Title: PAK4-inhibitor INKA1 (Inka1), Mus musculus

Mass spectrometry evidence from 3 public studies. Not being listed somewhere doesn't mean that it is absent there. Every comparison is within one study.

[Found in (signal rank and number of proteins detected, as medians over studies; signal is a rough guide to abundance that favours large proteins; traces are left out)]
* glomerulus  #2700 of 6300 (1 study)
* somites  #4500 of 7800 (1 study)
* anterior presomitic mesoderm  #4600 of 7800 (1 study)
* posterior presomitic mesoderm  #4900 of 7800 (1 study)
* glomeruli  #6400 of 9700 (1 study)